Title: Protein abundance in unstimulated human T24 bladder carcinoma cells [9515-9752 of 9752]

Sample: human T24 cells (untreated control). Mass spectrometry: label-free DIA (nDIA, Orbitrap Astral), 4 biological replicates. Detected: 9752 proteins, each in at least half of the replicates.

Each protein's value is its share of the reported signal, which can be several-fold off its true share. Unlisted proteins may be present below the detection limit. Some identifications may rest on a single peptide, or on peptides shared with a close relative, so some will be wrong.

gene	protein id	name	abundance (ppm)	found in
DGCR6	Q14129	Protein DGCR6	1	4/4
INTU	Q9ULD6	Protein inturned	1	3/4
ACCS	Q96QU6	1-aminocyclopropane-1-carboxylate synthase-like protein 1	1	3/4
CREB3L2	Q70SY1	Cyclic AMP-responsive element-binding protein 3-like protein 2	0.99	4/4
OTX1	P32242	Homeobox protein OTX1	0.98	4/4
LIPT1	Q9Y234	Lipoyl amidotransferase LIPT1, mitochondrial	0.97	4/4
PLK4	O00444	Serine/threonine-protein kinase PLK4	0.97	4/4
FAM221A	A4D161	Protein FAM221A	0.97	4/4
PTPDC1	A2A3K4	Protein tyrosine phosphatase domain-containing protein 1	0.97	4/4
CDKL5	O76039	Cyclin-dependent kinase-like 5	0.97	4/4
PDLIM3	Q53GG5	PDZ and LIM domain protein 3	0.96	4/4
ZNF627	Q7L945	Zinc finger protein 627	0.96	4/4
FAM185A	Q8N0U4	Protein FAM185A	0.96	4/4
CPEB4	Q17RY0	Cytoplasmic polyadenylation element-binding protein 4	0.96	4/4
INO80D	Q53TQ3	INO80 complex subunit D	0.96	4/4
CSF1	P09603	Macrophage colony-stimulating factor 1	0.94	4/4
ZNF133	P52736	Zinc finger protein 133	0.94	4/4
KRT20	P35900	Keratin, type I cytoskeletal 20	0.94	4/4
HEXIM2	Q96MH2	Protein HEXIM2	0.94	4/4
ZNF408	Q9H9D4	Zinc finger protein 408	0.94	4/4
CBARP	Q8N350	Voltage-dependent calcium channel beta subunit-associated regulatory protein	0.93	4/4
TMEM175	Q9BSA9	Endosomal/lysosomal proton channel TMEM175	0.93	4/4
ZBTB8A	Q96BR9	Zinc finger and BTB domain-containing protein 8A	0.93	4/4
GTDC1	Q4AE62	tRNA-queuosine alpha-mannosyltransferase	0.93	4/4
ABCG1	P45844	ATP-binding cassette sub-family G member 1	0.93	4/4
ICA1L	Q8NDH6	Islet cell autoantigen 1-like protein	0.92	3/4
CDKN2D	P55273	Cyclin-dependent kinase 4 inhibitor D	0.92	3/4
ZNF197	O14709	Zinc finger protein 197	0.92	4/4
JCAD	Q9P266	Junctional cadherin 5-associated protein	0.92	4/4
GTF3A	Q92664	Transcription factor IIIA	0.91	3/4
ARHGEF35	A5YM69	Rho guanine nucleotide exchange factor 35	0.91	4/4
CDKN3	Q16667	Cyclin-dependent kinase inhibitor 3	0.9	4/4
ABCB11	O95342	Bile salt export pump	0.9	4/4
EIF2AK1	Q9BQI3	Eukaryotic translation initiation factor 2-alpha kinase 1	0.9	4/4
ZNF337	Q9Y3M9	Zinc finger protein 337	0.9	4/4
RNF115	Q9Y4L5	E3 ubiquitin-protein ligase RNF115	0.9	4/4
TTBK2	Q6IQ55	Tau-tubulin kinase 2	0.89	4/4
LRP4	O75096	Low-density lipoprotein receptor-related protein 4	0.88	2/4
ZNF672	Q499Z4	Zinc finger protein 672	0.88	4/4
GPR161	Q8N6U8	G-protein coupled receptor 161	0.87	4/4
KLHL17	Q6TDP4	Kelch-like protein 17	0.87	4/4
WDR90	Q96KV7	WD repeat-containing protein 90	0.87	4/4
KIAA1328	Q86T90	Protein hinderin	0.87	4/4
SLC44A5	Q8NCS7	Choline transporter-like protein 5	0.87	3/4
FBXO44	Q9H4M3	F-box only protein 44	0.86	4/4
KIAA1586	Q9HCI6	E3 SUMO-protein ligase KIAA1586	0.86	4/4
CACHD1	Q5VU97	VWFA and cache domain-containing protein 1	0.85	2/4
EFNA1	P20827	Ephrin-A1	0.85	2/4
PALB2	Q86YC2	Partner and localizer of BRCA2	0.85	4/4
CDH9	Q9ULB4	Cadherin-9	0.85	4/4
AADAT	Q8N5Z0	Kynurenine/alpha-aminoadipate aminotransferase, mitochondrial	0.85	3/4
SLC2A13	Q96QE2	Proton myo-inositol cotransporter	0.84	4/4
ASPHD2	Q6ICH7	Aspartate beta-hydroxylase domain-containing protein 2	0.84	4/4
STRADB	Q9C0K7	STE20-related kinase adapter protein beta	0.83	4/4
CYSRT1	A8MQ03	Cysteine-rich tail protein 1	0.83	3/4
FANCC	Q00597	Fanconi anemia group C protein	0.83	4/4
RASGRP2	Q7LDG7	RAS guanyl-releasing protein 2	0.83	3/4
SRD5A2	P31213	3-oxo-5-alpha-steroid 4-dehydrogenase 2	0.82	4/4
ACTA1	P68133	Actin, alpha skeletal muscle	0.81	4/4
FAM161A	Q3B820	Protein FAM161A	0.8	3/4
SLC1A1	P43005	Excitatory amino acid transporter 3	0.8	4/4
ZSCAN5A	Q9BUG6	Zinc finger and SCAN domain-containing protein 5A	0.8	4/4
OSCAR	Q8IYS5	Osteoclast-associated immunoglobulin-like receptor	0.79	4/4
NR1D1	P20393	Nuclear receptor subfamily 1 group D member 1	0.79	4/4
JRK	O75564	Jerky protein homolog	0.79	4/4
ZNF227	Q86WZ6	Zinc finger protein 227	0.79	2/4
C16orf87	Q6PH81	UPF0547 protein C16orf87	0.78	4/4
ZNF836	Q6ZNA1	Zinc finger protein 836	0.78	4/4
SPRTN	Q9H040	DNA-dependent metalloprotease SPRTN	0.78	4/4
CEP57L1	Q8IYX8	Centrosomal protein CEP57L1	0.77	4/4
ZNF616	Q08AN1	Zinc finger protein 616	0.76	4/4
ZNF213	O14771	Zinc finger protein 213	0.76	3/4
RBMXL2	O75526	RNA-binding motif protein, X-linked-like-2	0.76	4/4
ZNF436	Q9C0F3	Zinc finger protein 436	0.76	4/4
RNPEPL1	Q9HAU8	Aminopeptidase RNPEPL1	0.76	4/4
FRS3	O43559	Fibroblast growth factor receptor substrate 3	0.76	3/4
IFT70B	Q8N4P2	Intraflagellar transport protein 70B	0.75	4/4
TMEM127	O75204	Transmembrane protein 127	0.75	4/4
ZNF701	Q9NV72	Zinc finger protein 701	0.75	4/4
ELOVL7	A1L3X0	Very long chain fatty acid elongase 7	0.75	3/4
ZSWIM6	Q9HCJ5	Zinc finger SWIM domain-containing protein 6	0.75	4/4
ZNF708	P17019	Zinc finger protein 708	0.74	4/4
FBXO27	Q8NI29	F-box only protein 27	0.74	4/4
TMEM260	Q9NX78	Protein O-mannosyl-transferase TMEM260	0.74	4/4
MPND	Q8N594	MPN domain-containing protein	0.74	4/4
MTHFD2L	Q9H903	Bifunctional methylenetetrahydrofolate dehydrogenase/cyclohydrolase 2, mitochondrial	0.74	3/4
ZNF808	Q8N4W9	Zinc finger protein 808	0.74	4/4
CERK	Q8TCT0	Ceramide kinase	0.74	3/4
TRIM31	Q9BZY9	E3 ubiquitin-protein ligase TRIM31	0.73	3/4
JDP2	Q8WYK2	Jun dimerization protein 2	0.73	4/4
ATXN7L3	Q14CW9	Ataxin-7-like protein 3	0.73	3/4
KRT3	P12035	Keratin, type II cytoskeletal 3	0.73	4/4
CREB5	Q02930	Cyclic AMP-responsive element-binding protein 5	0.72	2/4
CEP164	Q9UPV0	Centrosomal protein of 164 kDa	0.72	4/4
TSPYL4	Q9UJ04	Testis-specific Y-encoded-like protein 4	0.72	4/4
PAK3	O75914	Serine/threonine-protein kinase PAK 3	0.72	3/4
VEGFB	P49765	Vascular endothelial growth factor B	0.72	3/4
ZNF219	Q9P2Y4	Zinc finger protein 219	0.71	4/4
THAP7	Q9BT49	THAP domain-containing protein 7	0.71	2/4
ZNF335	Q9H4Z2	Zinc finger protein 335	0.71	4/4
PABPC1L	Q4VXU2	Polyadenylate-binding protein 1-like	0.71	3/4
DUS4L	O95620	tRNA-dihydrouridine(20a/20b) synthase [NAD(P)+]-like	0.71	4/4
DET1	Q7L5Y6	DET1 homolog	0.69	4/4
ZNF91	Q05481	Zinc finger protein 91	0.69	4/4
ZNF440	Q8IYI8	Zinc finger protein 440	0.69	4/4
MYBL1	P10243	Myb-related protein A	0.69	3/4
HOXD3	P31249	Homeobox protein Hox-D3	0.68	4/4
TMEM154	Q6P9G4	Transmembrane protein 154	0.68	4/4
ZNF589	Q86UQ0	Zinc finger protein 589	0.68	3/4
IFNAR1	P17181	Interferon alpha/beta receptor 1	0.68	2/4
SLC39A9	Q9NUM3	Zinc transporter ZIP9	0.67	4/4
IL4R	P24394	Interleukin-4 receptor subunit alpha	0.67	3/4
TRNP1	Q6NT89	TMF-regulated nuclear protein 1	0.67	4/4
ZNF350	Q9GZX5	Zinc finger protein 350	0.65	2/4
EFCAB11	Q9BUY7	EF-hand calcium-binding domain-containing protein 11	0.65	4/4
SGCB	Q16585	Beta-sarcoglycan	0.65	4/4
E4F1	Q66K89	Transcription factor E4F1	0.65	4/4
USP12	O75317	Ubiquitin carboxyl-terminal hydrolase 12	0.65	4/4
RFX2	P48378	DNA-binding protein RFX2	0.64	4/4
ZNF12	P17014	Zinc finger protein 12	0.64	4/4
CCDC15	Q0P6D6	Coiled-coil domain-containing protein 15	0.64	4/4
ANKDD1A	Q495B1	Ankyrin repeat and death domain-containing protein 1A	0.64	3/4
FUT1	P19526	Galactoside alpha-(1,2)-fucosyltransferase 1	0.63	3/4
TBC1D19	Q8N5T2	TBC1 domain family member 19	0.63	4/4
CPLANE1	Q9H799	Ciliogenesis and planar polarity effector 1	0.63	4/4
TM4SF1	P30408	Transmembrane 4 L6 family member 1	0.62	4/4
SPATA13	Q96N96	Spermatogenesis-associated protein 13	0.62	3/4
PAQR3	Q6TCH7	Progestin and adipoQ receptor family member 3	0.62	2/4
ZDBF2	Q9HCK1	DBF4-type zinc finger-containing protein 2	0.61	4/4
ELOVL2	Q9NXB9	Very long chain fatty acid elongase 2	0.61	4/4
EXO5	Q9H790	Exonuclease V	0.61	4/4
OSER1	Q9NX31	Oxidative stress-responsive serine-rich protein 1	0.6	4/4
RHOJ	Q9H4E5	Rho-related GTP-binding protein RhoJ	0.6	4/4
JAZF1	Q86VZ6	Juxtaposed with another zinc finger protein 1	0.59	4/4
MBD6	Q96DN6	Methyl-CpG-binding domain protein 6	0.59	4/4
KCNH3	Q9ULD8	Voltage-gated inwardly rectifying potassium channel KCNH3	0.59	3/4
GAS8	O95995	Dynein regulatory complex subunit 4	0.59	4/4
COA8	Q96IL0	Cytochrome c oxidase assembly factor 8	0.59	4/4
TRIM69	Q86WT6	E3 ubiquitin-protein ligase TRIM69	0.58	3/4
GGACT	Q9BVM4	Gamma-glutamylaminecyclotransferase	0.57	4/4
ALS2CL	Q60I27	ALS2 C-terminal-like protein	0.56	4/4
PODN	Q7Z5L7	Podocan	0.56	3/4
DBP	Q10586	D site-binding protein	0.55	3/4
ZNF525	Q8N782	Zinc finger protein 525	0.55	4/4
HINFP	Q9BQA5	Histone H4 transcription factor	0.54	3/4
C15orf61	A6NNL5	Uncharacterized protein C15orf61	0.54	4/4
ZNF710	Q8N1W2	Zinc finger protein 710	0.54	4/4
MPPE1	Q53F39	Metallophosphoesterase 1	0.54	3/4
TMEM14A	Q9Y6G1	Transmembrane protein 14A	0.53	4/4
THAP9	Q9H5L6	DNA transposase THAP9	0.53	3/4
ZMAT3	Q9HA38	Zinc finger matrin-type protein 3	0.53	4/4
LYPD3	O95274	Ly6/PLAUR domain-containing protein 3	0.52	4/4
MFSD9	Q8NBP5	Major facilitator superfamily domain-containing protein 9	0.51	4/4
SSBP2	P81877	Single-stranded DNA-binding protein 2	0.5	3/4
ZGRF1	Q86YA3	5'-3' DNA helicase ZGRF1	0.49	3/4
EP400P1	Q6ZTU2	Putative EP400-like protein	0.49	4/4
XRCC2	O43543	DNA repair protein XRCC2	0.48	3/4
UBXN11	Q5T124	UBX domain-containing protein 11	0.48	3/4
GNA14	O95837	Guanine nucleotide-binding protein subunit alpha-14	0.48	4/4
HSF2	Q03933	Heat shock factor protein 2	0.47	4/4
SAMD10	Q9BYL1	Sterile alpha motif domain-containing protein 10	0.47	4/4
UPP2	O95045	Uridine phosphorylase 2	0.46	4/4
MCPH1	Q8NEM0	Microcephalin	0.46	3/4
UBE2E3	Q969T4	Ubiquitin-conjugating enzyme E2 E3	0.46	3/4
CCDC34	Q96HJ3	Coiled-coil domain-containing protein 34	0.44	3/4
LRP11	Q86VZ4	Low-density lipoprotein receptor-related protein 11	0.43	3/4
HRNR	Q86YZ3	Hornerin	0.42	4/4
KIF24	Q5T7B8	Kinesin-like protein KIF24	0.42	4/4
CDK15	Q96Q40	Cyclin-dependent kinase 15	0.42	4/4
ITGA9	Q13797	Integrin alpha-9	0.4	3/4
GTF2H2C	Q6P1K8	General transcription factor IIH subunit 2-like protein	0.4	4/4
PITX1	P78337	Pituitary homeobox 1	0.38	3/4
FAM156A	Q8NDB6	Protein FAM156A/FAM156B	0.38	4/4
TFR2	Q9UP52	Transferrin receptor protein 2	0.38	3/4
CNTN1	Q12860	Contactin-1	0.37	2/4
NEK8	Q86SG6	Serine/threonine-protein kinase Nek8	0.37	4/4
GRAMD4	Q6IC98	GRAM domain-containing protein 4	0.36	3/4
SALL3	Q9BXA9	Sal-like protein 3	0.36	4/4
SMIM15	Q7Z3B0	Small integral membrane protein 15	0.36	4/4
CCSAP	Q6IQ19	Centriole, cilia and spindle-associated protein	0.35	4/4
CHST7	Q9NS84	Carbohydrate sulfotransferase 7	0.35	4/4
RNF135	Q8IUD6	E3 ubiquitin-protein ligase RNF135	0.35	3/4
EXPH5	Q8NEV8	Exophilin-5	0.35	3/4
SPSB3	Q6PJ21	SPRY domain-containing SOCS box protein 3	0.33	4/4
CCDC138	Q96M89	Coiled-coil domain-containing protein 138	0.33	4/4
ZNF784	Q8NCA9	Zinc finger protein 784	0.33	4/4
MIPOL1	Q8TD10	Mirror-image polydactyly gene 1 protein	0.32	3/4
MAGEE1	Q9HCI5	Melanoma-associated antigen E1	0.31	2/4
TTC6	Q86TZ1	Tetratricopeptide repeat protein 6	0.31	3/4
SLC38A6	Q8IZM9	Solute carrier family 38 member 6	0.3	3/4
HMGN3	Q15651	High mobility group nucleosome-binding domain-containing protein 3	0.3	3/4
CFAP99	D6REC4	Cilia- and flagella-associated protein 99	0.29	4/4
ZNF628	Q5EBL2	Zinc finger protein 628	0.29	3/4
PELI2	Q9HAT8	E3 ubiquitin-protein ligase pellino homolog 2	0.28	3/4
KCNK6	Q9Y257	Potassium channel subfamily K member 6	0.28	4/4
NIPAL3	Q6P499	NIPA-like protein 3	0.28	3/4
KRT34	O76011	Keratin, type I cuticular Ha4	0.28	2/4
CEP85L	Q5SZL2	Centrosomal protein of 85 kDa-like	0.27	4/4
LURAP1	Q96LR2	Leucine rich adaptor protein 1	0.27	4/4
RTN4R	Q9BZR6	Reticulon-4 receptor	0.26	4/4
GSTT2B	P0CG30	Glutathione S-transferase theta-2B	0.25	2/4
TTC32	Q5I0X7	Tetratricopeptide repeat protein 32	0.25	4/4
NLGN4Y	Q8NFZ3	Neuroligin-4, Y-linked	0.25	4/4
TMEM38A	Q9H6F2	Trimeric intracellular cation channel type A	0.24	3/4
ORAI3	Q9BRQ5	Protein orai-3	0.24	4/4
KLHL15	Q96M94	Kelch-like protein 15	0.24	2/4
FBXW7	Q969H0	F-box/WD repeat-containing protein 7	0.23	4/4
TSPAN31	Q12999	Tetraspanin-31	0.23	4/4
KMT5C	Q86Y97	Histone-lysine N-methyltransferase KMT5C	0.23	3/4
FXYD5	Q96DB9	FXYD domain-containing ion transport regulator 5	0.23	4/4
PGAP4	Q9BRR3	GPI-N-acetylgalactosamine transferase PGAP4	0.22	4/4
L3MBTL1	Q9Y468	Lethal(3)malignant brain tumor-like protein 1	0.22	3/4
RFFL	Q8WZ73	E3 ubiquitin-protein ligase rififylin	0.21	3/4
FOSB	P53539	Protein FosB	0.21	2/4
TIGD5	Q53EQ6	Tigger transposable element-derived protein 5	0.21	3/4
DAZAP2	Q15038	DAZ-associated protein 2	0.2	3/4
DSCAML1	Q8TD84	Cell adhesion molecule DSCAML1	0.2	4/4
USP27X	A6NNY8	Ubiquitin carboxyl-terminal hydrolase 27	0.2	3/4
TRAF4	Q9BUZ4	TNF receptor-associated factor 4	0.19	4/4
AKR7A3	O95154	Aldo-keto reductase family 7 member A3	0.19	3/4
ZNF100	Q8IYN0	Zinc finger protein 100	0.18	3/4
ZNF341	Q9BYN7	Zinc finger protein 341	0.18	3/4
ZNF174	Q15697	Zinc finger protein 174	0.17	3/4
SNX22	Q96L94	Sorting nexin-22	0.17	4/4
RMND5B	Q96G75	E3 ubiquitin-protein transferase RMND5B	0.17	2/4
ZNF484	Q5JVG2	Zinc finger protein 484	0.15	4/4
RNF157	Q96PX1	E3 ubiquitin ligase RNF157	0.14	3/4
PHTF1	Q9UMS5	Protein PHTF1	0.14	2/4
RAB9B	Q9NP90	Ras-related protein Rab-9B	0.13	2/4
ZNF76	P36508	Zinc finger protein 76	0.12	3/4
KIAA1958	Q8N8K9	Uncharacterized protein KIAA1958	0.11	3/4
ZFAT	Q9P243	Zinc finger protein ZFAT	0.099	3/4
HDAC11	Q96DB2	Histone deacetylase 11	0.087	3/4
GAS2L2	Q8NHY3	GAS2-like protein 2	0.07	2/4
TMEM106C	Q9BVX2	Transmembrane protein 106C	0.057	2/4
ZNF286A	Q9HBT8	Zinc finger protein 286A	0.056	3/4
TEKT4	Q8WW24	Tektin-4	0.045	2/4
CNTNAP3B	Q96NU0	Contactin-associated protein-like 3B	0.036	3/4